STT3A, Dolichyl-diphosphooligosaccharide--protein glycosyltransferase subunit STT3A in Equus caballus

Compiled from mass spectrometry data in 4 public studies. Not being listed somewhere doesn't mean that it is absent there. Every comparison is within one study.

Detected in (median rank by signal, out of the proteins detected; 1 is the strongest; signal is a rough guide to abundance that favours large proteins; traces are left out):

deep digital flexor tendon | rank 740 of 3900 (1 study)
common digital extensor tendon | rank 910 of 3800 (1 study)
superficial digital flexor tendon | rank 1100 of 4600 (1 study)
articular cartilage | rank 930 of 3000 (1 study)
myofibroblasts | rank 1100 of 3200 (1 study)
left ventricle | rank 2500 of 4500 (1 study)
right atrium | rank 2600 of 4800 (1 study)
right ventricle | rank 2800 of 4600 (1 study)